iws-1 – Transcription factor iws-1, Neurospora crassa

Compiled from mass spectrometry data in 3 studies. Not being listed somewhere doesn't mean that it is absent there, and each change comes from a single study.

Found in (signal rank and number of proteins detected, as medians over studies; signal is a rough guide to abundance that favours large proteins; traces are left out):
  mycelium | #1300 of 3600 (1 study)
  conidia | #1400 of 3600 (1 study)
  cultured cells | #1700 of 3200 (2 studies, 1300 to 2200)